## Nf1 Neurofibromin in Rattus norvegicus [P97526]

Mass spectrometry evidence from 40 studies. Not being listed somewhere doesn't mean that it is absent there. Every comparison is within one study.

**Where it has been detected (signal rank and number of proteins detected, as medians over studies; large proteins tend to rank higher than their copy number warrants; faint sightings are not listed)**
neurointermediate lobe of pituitary; #200 of 7400 (2 studies, 93 to 310)
lateral septum; #160 of 3800 (1 study)
medial prefrontal cortex; #900 of 4500 (1 study)
hippocampus; #1000 of 4400 (7 studies, 490 to 1900)
frontal cortex; #1200 of 5800 (2 studies, 460 to 1900)
INS-1 832/13 cells; #960 of 3200 (1 study)
medial amygdala; #1200 of 4500 (1 study)
neocortex; #1200 of 3300 (1 study)
heart ventricle; #1000 of 2100 (1 study)
PC12 cells; #960 of 1900 (1 study)
nucleus accumbens; #1900 of 5900 (2 studies, 780 to 3000)
brain; #1400 of 3300 (8 studies, middle half 1300 to 1600)
spinal cord; #2000 of 5500 (4 studies, 1800 to 2700)
trigeminal ganglion; #2000 of 4800 (1 study)
cortical neurons; #2000 of 4700 (1 study)
R28 cells; #2300 of 4200 (1 study)
cerebellum molecular layer; #2800 of 5100 (1 study)
cultured neuronal cells; #3200 of 6300 (1 study)
cerebellar white matter; #2900 of 4900 (1 study)
heart; #3600 of 6700 (1 study)
INS-1E cells; #4500 of 10000 (1 study)

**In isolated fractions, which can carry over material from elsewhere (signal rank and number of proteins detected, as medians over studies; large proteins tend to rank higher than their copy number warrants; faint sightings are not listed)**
frontal cortex, synaptosomes; #480 of 6700 (1 study)
cultured neurons, membranes; #370 of 2300 (1 study)
brain, synaptic vesicles; #520 of 3200 (1 study)
L6 myoblasts, membranes; #1500 of 6200 (1 study)

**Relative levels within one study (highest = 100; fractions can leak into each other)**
fractions of INS-1E cells: nucleus 100, cytoplasm 61, membranes 59, whole 50

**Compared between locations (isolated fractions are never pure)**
nucleus vs total lysate [Rattus norvegicus INS-1E cells]: 1.9x higher (n=3)

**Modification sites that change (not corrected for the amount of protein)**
S2481 phosphorylation (P97526): DNP vs untreated [differentiated rat L6 myotubes]: 1.8x higher (n=4)
S2481 phosphorylation (P97526): hyperosmotic stress vs untreated [differentiated rat L6 myotubes]: 6.7x higher (n=3)
S2504 phosphorylation (P97526): thapsigargin vs untreated [differentiated rat L6 myotubes]: 2x higher (n=4)
S2504 phosphorylation (P97526): hyperosmotic stress vs untreated [differentiated rat L6 myotubes]: 5.1x higher (n=3)
S2524 phosphorylation (P97526): hyperosmotic stress vs untreated [differentiated rat L6 myotubes]: 1.7x higher (n=3)
S2807 and/or S2810 phosphorylation (P97526): AICAR and A-769662 vs untreated [differentiated rat L6 myotubes]: 2.7x lower (n=3)
S2807 and/or S2810 phosphorylation (P97526): thapsigargin vs untreated [differentiated rat L6 myotubes]: 2.2x higher (n=4)